**Ubiquitin carboxyl-terminal hydrolase 14 (USP14), Homo sapiens [P54578] (entries 1 to 285 of 1141)**

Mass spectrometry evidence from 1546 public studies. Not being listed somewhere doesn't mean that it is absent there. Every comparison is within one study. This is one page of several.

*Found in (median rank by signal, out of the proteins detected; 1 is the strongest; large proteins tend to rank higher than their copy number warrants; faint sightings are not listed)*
* HLE-B3 cells  #81 of 4600 (1 study)
* KMS-34 cells  #120 of 4700 (1 study)
* JJN-3 cells  #230 of 8400 (1 study)
* ovarian clear cell carcinoma cells  #200 of 6100 (1 study)
* fibroblasts (Homo sapiens with human cytomegalovirus)  #210 of 6600 (1 study)
* lymphoma cell lines  #250 of 9100 (1 study)
* NCI-H929 cells  #250 of 8500 (1 study)
* 1321N1 cells  #290 of 11000 (1 study)
* reticulocytes  #98 of 1200 (1 study)
* NALM-6 cells  #270 of 8100 (1 study)
* MDA-MB-468 cells  #230 of 5600 (5 studies, 92 to 310)
* HCCLM3 cells  #240 of 5800 (1 study)
* cultured breast cell line  #260 of 6900 (1 study)
* GSC456 glioblastoma stem cells  #270 of 7000 (1 study)
* ES-2 cells  #220 of 4800 (1 study)
* interventricular septum  #240 of 5400 (1 study)
* dentate gyrus  #230 of 4900 (1 study)
* Ewing sarcoma cells  #280 of 7300 (1 study)
* GP2d cells  #260 of 6200 (1 study)
* Burkitt lymphoma tumor  #240 of 4900 (1 study)
* AGS cells  #270 of 5300 (3 studies, 260 to 360)
* RPMI-8226 cells  #260 of 4900 (3 studies, 240 to 770)
* BT-474 cells  #280 of 5800 (4 studies, 210 to 400)
* iPSC-derived dopaminergic neurons  #360 of 8800 (1 study)
* mammary epithelial and breast cancer cell lines  #250 of 4300 (1 study)
* red blood cells  #86 of 490 (9 studies, middle half 62 to 92)
* iPSC-derived neural cells  #370 of 8300 (1 study)
* HFFF-TERT fibroblasts (Homo sapiens with human cytomegalovirus)  #310 of 5800 (1 study)
* NIH:OVCAR-3 cells  #280 of 4900 (1 study)
* TEX cells  #330 of 6800 (1 study)
* LS180 cells  #430 of 11000 (1 study)
* HEK293 Flp-In cells  #380 of 8400 (1 study)
* RD cells (Homo sapiens with Enterovirus A71)  #210 of 2600 (1 study)
* GAMG cells  #350 of 7000 (2 studies, 230 to 470)
* placenta barrier model  #350 of 7000 (1 study)
* Jurkat cells  #320 of 5600 (19 studies, middle half 230 to 460)
* urothelial cells  #370 of 7500 (1 study)
* cerebral thrombus  #99 of 530 (1 study)
* skull bone marrow  #280 of 4300 (1 study)
* HT-29 cells  #360 of 7100 (6 studies, 270 to 1400)
* NCI-H1568 cells  #370 of 7200 (1 study)
* cholangiocytes  #380 of 7500 (1 study)
* urothelial cells (Homo sapiens with BK polyomavirus)  #390 of 7500 (1 study)
* BT40 cells  #310 of 4600 (1 study)
* luminal progenitor cells  #350 of 5800 (1 study)
* C3A cells  #270 of 3400 (1 study)
* cervical squamous cell carcinoma cells  #370 of 6300 (1 study)
* Patu-T cells  #240 of 2800 (1 study)
* Flp-In 293 cells  #410 of 7700 (1 study)
* MCF7 and T47D cells  #410 of 7400 (1 study)
* CaOV3 cells  #340 of 5000 (1 study)
* Kasumi-1 cells  #320 of 4500 (3 studies, 180 to 660)
* EGI-1 cells  #360 of 5800 (1 study)
* MDA-MB-436 cells  #190 of 1600 (1 study)
* pluripotent stem cells  #360 of 5600 (1 study)
* hTERT RPE-1 cells  #410 of 7100 (3 studies, 350 to 570)
* PC-3 cells  #370 of 5800 (10 studies, middle half 320 to 450)
* RC-K8 cells  #430 of 7800 (1 study)
* iPSC-derived cortical neurons  #360 of 5500 (2 studies, 190 to 540)
* Panc 10.05 cells  #360 of 5500 (1 study)
* HFFF-TERT fibroblasts  #410 of 6900 (2 studies, 400 to 420)
* SUIT-2.028 cells  #210 of 1700 (1 study)
* Flp-In T-REx 293 cells  #460 of 8300 (1 study)
* Caco-2 cells (Homo sapiens with Severe acute respiratory syndrome coronavirus 2)  #360 of 5100 (4 studies, 200 to 540)
* CHLA-266 cells  #270 of 2700 (1 study)
* trophoblast stem cells  #370 of 5200 (2 studies, 230 to 510)
* bone marrow reticulocytes  #210 of 1700 (1 study)
* fibroblasts (Homo sapiens with Murine respirovirus)  #440 of 7300 (1 study)
* H1792 cells  #280 of 2900 (1 study)
* stem cell-derived cardiomyocyte aggregates  #330 of 4000 (1 study)
* SKOV3-IP1 cells  #420 of 6300 (1 study)
* iPSC-derived endothelial cells  #430 of 6700 (1 study)
* Ewing sarcoma xenograft tumors (Homo sapiens with Mus musculus)  #390 of 5600 (1 study)
* VCaP cells  #420 of 6300 (2 studies, 200 to 640)
* HFFF-TERT fibroblasts (Homo sapiens with Vaccinia virus)  #440 of 6900 (2 studies, 440 to 450)
* bladder cancer cell lines  #370 of 4900 (1 study)
* renal proximal tubular epithelial cells  #470 of 7500 (1 study)
* SNU-C5 cells (Homo sapiens with Escherichia coli)  #510 of 9100 (1 study)
* kidney tubular epithelial cells  #520 of 9200 (1 study)
* OPM-2 cells  #490 of 8100 (1 study)
* 92-1 cells  #290 of 2900 (1 study)
* LP-1 cells  #490 of 8100 (1 study)
* urothelial tumoroids  #340 of 3800 (1 study)
* K562 cells  #420 of 5900 (24 studies, middle half 330 to 570)
* KBM-7 cells  #480 of 7500 (1 study)
* SNU-C5 cells  #490 of 8000 (1 study)
* MM.1S cells  #420 of 5600 (8 studies, middle half 360 to 590)
* renal proximal tubular epithelial cells (Homo sapiens with BK polyomavirus)  #480 of 7500 (1 study)
* naive pluripotent stem cells  #360 of 4300 (1 study)
* melanoma  #480 of 7300 (3 studies, 360 to 1000)
* endothelial cells  #370 of 4300 (1 study)
* NCI-H660 cells  #550 of 9500 (1 study)
* HFFF2 cells (Homo sapiens with Human betaherpesvirus 5)  #470 of 6800 (1 study)
* Caco-2 cells  #390 of 4500 (7 studies, 310 to 1300)
* urothelial tumor cells  #350 of 3700 (1 study)
* bone marrow mesenchymal progenitor cells  #340 of 3500 (1 study)
* AC16 cells  #470 of 6500 (2 studies, 160 to 780)
* cultured cancer cells  #530 of 8300 (1 study)
* CD4+CCR6+ T cells  #410 of 5000 (1 study)
* KG-1a cells  #450 of 6000 (1 study)
* HUVEC  #460 of 6000 (7 studies, 380 to 920)
* retinal pigment epithelium  #500 of 7100 (1 study)
* LNCaP cells  #420 of 5000 (8 studies, middle half 310 to 500)
* iPSC-derived neurons  #490 of 6800 (6 studies, 330 to 770)
* giant cell tumor of bone cells  #500 of 7000 (1 study)
* Huh7 cells (Homo sapiens with SARS coronavirus)  #480 of 6500 (1 study)
* A673 cells  #460 of 5900 (2 studies, 450 to 470)
* vertebra bone marrow  #440 of 5400 (1 study)
* pelvis bone marrow  #440 of 5500 (1 study)
* A375R cells  #450 of 5600 (1 study)
* Calu-3 cells (Homo sapiens with Severe acute respiratory syndrome coronavirus 2)  #520 of 7400 (4 studies, 410 to 820)
* RKO cells  #440 of 5200 (9 studies, middle half 340 to 480)
* imBMEP-A cells  #360 of 3500 (1 study)
* A549 cells (Homo sapiens with Simian adenovirus Y25 with Severe acute respiratory syndrome coronavirus 2)  #480 of 6400 (1 study)
* iPSC-derived neuronal cells  #530 of 7600 (1 study)
* 293T cells  #530 of 7600 (1 study)
* MRC-5 cells (Homo sapiens with Simian adenovirus Y25 with Severe acute respiratory syndrome coronavirus 2)  #470 of 5900 (1 study)
* JeKo-1 cells  #460 of 5500 (1 study)
* embryoid bodies  #530 of 7200 (1 study)
* 293T cells (Homo sapiens with Severe acute respiratory syndrome coronavirus 2)  #540 of 7600 (1 study)
* lymphoblastoid cells  #370 of 3600 (2 studies, 290 to 450)
* CHME3 cells  #380 of 3800 (1 study)
* blood  #190 of 950 (3 studies, 150 to 310)
* H1688 cells  #290 of 2200 (1 study)
* 1BR3-hTERT cells  #540 of 7400 (1 study)
* trophectoderm-like cells  #590 of 8600 (1 study)
* HAP1 cells  #530 of 7000 (12 studies, middle half 360 to 620)
* Huh1 cells  #490 of 5900 (2 studies)
* A549-hACE2 cells  #520 of 6700 (1 study)
* A549-hACE2 cells (Homo sapiens with Severe acute respiratory syndrome coronavirus 2)  #530 of 6700 (1 study)
* soleus muscle  #450 of 4700 (2 studies, 430 to 460)
* testis  #410 of 3900 (2 studies, 280 to 530)
* dermal lymphatic endothelial cells  #450 of 4600 (1 study)
* UPMD2 cells  #370 of 3200 (1 study)
* low-grade serous ovarian cancer cells  #390 of 3400 (1 study)
* skin-derived mast cells  #430 of 4100 (1 study)
* HPB-ALL cells  #380 of 3200 (1 study)
* PNT1A cells  #490 of 5300 (1 study)
* JHOC-5 cells  #560 of 6900 (2 studies, 440 to 690)
* HEK293A cells  #450 of 4400 (1 study)
* BT-20 cells  #530 of 6000 (2 studies, 490 to 570)
* QBI-293 cells  #570 of 7000 (1 study)
* RS4;11 cells  #520 of 5800 (1 study)
* AC16 cells (Homo sapiens with Severe acute respiratory syndrome coronavirus 2)  #450 of 4400 (1 study)
* LX-2 cells  #590 of 7300 (2 studies, 560 to 610)
* iPSC-derived myoblasts  #520 of 5700 (1 study)
* osteosarcoma cells  #580 of 7100 (1 study)
* HL-60 cells  #470 of 4600 (6 studies, 260 to 2700)
* prostate tumor xenograft  #270 of 1500 (1 study)
* H1299 cells  #590 of 7300 (3 studies, 330 to 1300)
* UPMM2 cells  #380 of 3000 (1 study)
* LOUCY cells  #420 of 3600 (1 study)
* OV81.2 cells  #590 of 7200 (1 study)
* mesenchymal stem cells  #550 of 6300 (3 studies, 480 to 720)
* CD34+ hematopoietic stem/progenitor cells  #590 of 7000 (1 study)
* MFM223 and MDA-MB-231 cells  #590 of 6900 (1 study)
* U937 cells  #520 of 5400 (6 studies, 360 to 890)
* KG-1 cells  #550 of 6000 (1 study)
* iPSC-derived midbrain dopaminergic neurons  #590 of 6800 (2 studies, 420 to 750)
* cartilage chondrocytes  #400 of 3100 (1 study)
* RERF-LC-KJ cells  #410 of 3300 (1 study)
* A2780 cells  #560 of 6100 (4 studies, 370 to 640)
* CCRF-CEM cells  #430 of 3600 (1 study)
* SW1463 cells  #660 of 8600 (1 study)
* cancer-associated fibroblasts  #590 of 6700 (2 studies, 520 to 660)
* hippocampal graft (Homo sapiens with Mus musculus)  #630 of 7600 (1 study)
* ME-1 cells  #540 of 5800 (1 study)
* IGROV1 cells  #520 of 5200 (1 study)
* Ramos cells  #480 of 4500 (5 studies, 380 to 570)
* DLD-1 cells  #440 of 3800 (9 studies, middle half 410 to 520)
* UMRC-2 cells  #360 of 2400 (1 study)
* SGBS preadipocytes  #370 of 2600 (1 study)
* HCC1937 cells  #460 of 4100 (1 study)
* cancer cell lines  #610 of 6900 (2 studies, 450 to 770)
* SW48 cells  #420 of 3400 (1 study)
* U251 cells  #540 of 5400 (3 studies, 380 to 650)
* LUHMES cells  #500 of 4700 (2 studies, 330 to 670)
* SEM cells  #660 of 8100 (1 study)
* OVCAR-8 cells  #570 of 6000 (3 studies, 330 to 760)
* inner limiting membrane  #190 of 670 (1 study)
* U1 cells (Homo sapiens with Human immunodeficiency virus 1)  #590 of 6400 (1 study)
* Calu-3 cells  #640 of 7400 (2 studies, 600 to 680)
* memory T cells  #550 of 5500 (1 study)
* lung microvascular endothelial cells  #500 of 4600 (1 study)
* HK-2 cells (Homo sapiens with Severe acute respiratory syndrome coronavirus 2)  #490 of 4300 (1 study)
* Huh7 cells (Homo sapiens with MERS coronavirus)  #620 of 6900 (1 study)
* COR-L24 cells  #690 of 8500 (1 study)
* MIA PaCa-2 cells  #540 of 5100 (13 studies, middle half 340 to 600)
* KARPAS-45 cells  #430 of 3400 (1 study)
* OECM-1 cells  #610 of 6700 (1 study)
* MD55A3 cells  #660 of 7700 (1 study)
* Huh7 cells  #620 of 6900 (13 studies, middle half 420 to 880)
* HFFF-TERT fibroblasts (Homo sapiens with Human betaherpesvirus 5)  #630 of 7000 (2 studies, 320 to 940)
* UT-7 cells  #580 of 5900 (1 study)
* SCC13 cells  #500 of 4400 (1 study)
* Huh7 cells (Homo sapiens with Severe acute respiratory syndrome coronavirus 2)  #580 of 5900 (2 studies, 390 to 780)
* pancreatic cancer cell lines  #450 of 3500 (1 study)
* hematopoietic stem cells  #450 of 3500 (1 study)
* SET-2 cells  #590 of 5900 (1 study)
* BJ-5ta cells  #610 of 6400 (1 study)
* adrenal gland  #610 of 6300 (3 studies, 560 to 1300)
* perirhinal cortex  #540 of 4900 (1 study)
* P12-ICHIKAWA cells  #440 of 3300 (1 study)
* LS174T cells  #530 of 4700 (2 studies, 290 to 770)
* SIG-M5 cells  #590 of 5800 (1 study)
* HFFF2 cells  #630 of 6700 (1 study)
* MOLT-4 cells  #580 of 5600 (2 studies, 540 to 620)
* OCI cells  #420 of 2900 (1 study)
* LNCaP AI cells  #640 of 6700 (1 study)
* iPSC-derived retinal pigment epithelium  #680 of 7600 (1 study)
* metastatic pancreatic ductal adenocarcinoma tumor  #650 of 7000 (1 study)
* Hs 578T cells  #590 of 5600 (2 studies, 570 to 600)
* LM3 cells  #570 of 5300 (1 study)
* epidermis of skin equivalent  #470 of 3700 (1 study)
* SNU-387 cells  #620 of 6300 (2 studies, 520 to 730)
* SK-HEP-1 cells  #470 of 3600 (1 study)
* HEL92.1.7 cells  #600 of 5800 (1 study)
* PLB-985 cells  #610 of 5900 (1 study)
* T-ALL cells  #680 of 7500 (1 study)
* CA1 region of hippocampus  #580 of 5300 (1 study)
* tumor pericytes  #590 of 5600 (1 study)
* SK-OV-3 cells  #520 of 4400 (4 studies, 340 to 790)
* meibomian gland carcinoma cells  #490 of 3800 (1 study)
* PC-3 and PC-3M cells  #410 of 2600 (1 study)
* WaGa cells (Homo sapiens with Merkel cell polyomavirus)  #520 of 4200 (1 study)
* SW1990 cells  #670 of 7000 (1 study)
* limbal epithelial stem cells  #510 of 4100 (1 study)
* entorhinal cortex  #560 of 4800 (1 study)
* cerebral cortex  #590 of 5500 (5 studies, 390 to 950)
* MM6 cells  #620 of 5900 (1 study)
* iPSC-derived podocytes  #470 of 3400 (1 study)
* naive T cells  #600 of 5400 (1 study)
* pancreatic duct-like organoids  #580 of 5200 (2 studies, 450 to 720)
* temporal cortex  #560 of 4800 (2 studies, 460 to 670)
* PEER cells  #480 of 3400 (1 study)
* ovarian tumor  #700 of 7300 (3 studies, 630 to 790)
* Mast97 cells  #770 of 8700 (1 study)
* ML-2 cells  #620 of 5800 (1 study)
* HSB-2 cells  #480 of 3300 (1 study)
* MAST109 cells  #770 of 8700 (1 study)
* fibroblasts  #630 of 5700 (6 studies, 430 to 1100)
* cardiac fibroblasts  #470 of 3200 (2 studies, 310 to 620)
* A1847 cells  #550 of 4400 (1 study)
* induced pluripotent stem cells  #700 of 7000 (20 studies, middle half 490 to 780)
* Ishikawa cells  #610 of 5400 (2 studies, 580 to 650)
* SW620 cells  #590 of 5000 (6 studies, 360 to 1200)
* WPMY-1 cells  #460 of 3100 (1 study)
* cortical organoids  #580 of 4800 (5 studies, 270 to 990)
* Panc-1 cells  #630 of 5600 (8 studies, middle half 480 to 840)
* ARPE-19 cells  #680 of 6600 (2 studies, 580 to 790)
* WM239A cells  #710 of 7200 (1 study)
* oocytes  #370 of 1900 (1 study)
* HCC38 cells  #260 of 960 (1 study)
* PL-21 cells  #640 of 5700 (1 study)
* dorsolateral prefrontal cortex  #450 of 2800 (1 study)
* SW480 cells  #680 of 6500 (9 studies, middle half 320 to 850)
* 2-cell embryo  #660 of 6100 (1 study)
* lentoid bodies  #790 of 8700 (1 study)
* MEL202 R625G-DEG cells  #760 of 7900 (1 study)
* brain organoids (Homo sapiens with Oropouche virus)  #620 of 5200 (1 study)
* dental pulp stem cells  #560 of 4400 (1 study)
* KM12L4a cells  #640 of 5600 (1 study)
* mesangial cells  #710 of 6800 (1 study)
* lymph node perfusate  #330 of 1500 (1 study)
* A375 cells  #640 of 5600 (16 studies, middle half 510 to 750)
* mural thrombus  #360 of 1700 (1 study)
* dermal microvascular endothelial cells  #700 of 6700 (2 studies, 490 to 910)
* MOLT-16 cells  #500 of 3400 (1 study)
* pelvis  #640 of 5400 (1 study)
* CD8+ T cell clones  #460 of 2800 (1 study)
* EA.hy926 cells  #770 of 7900 (2 studies, 730 to 810)
* RD cells  #770 of 7700 (2 studies, 360 to 1200)
* HMy2.C1R cells  #770 of 7700 (1 study)
* A431 cells  #690 of 6200 (4 studies, 340 to 1800)
* SCaBER cells  #640 of 5400 (1 study)
* HFE cells  #360 of 1700 (1 study)
* SUP-T1 cells  #460 of 2700 (2 studies, 380 to 520)
* Huh-7 Lunet cells  #460 of 2700 (1 study)
* MKL-1 cells (Homo sapiens with Merkel cell polyomavirus)  #550 of 3900 (1 study)
* OCI-AML2 cells  #640 of 5200 (2 studies, 440 to 830)
* PeTa cells  #530 of 3700 (1 study)
* bronchial epithelial cells (Homo sapiens with Severe acute respiratory syndrome-related coronavirus)  #650 of 5400 (1 study)
* organotypic epidermis  #720 of 6700 (1 study)
* gastric cancer cell lines  #760 of 7500 (1 study)
* C1R cells  #420 of 2200 (1 study)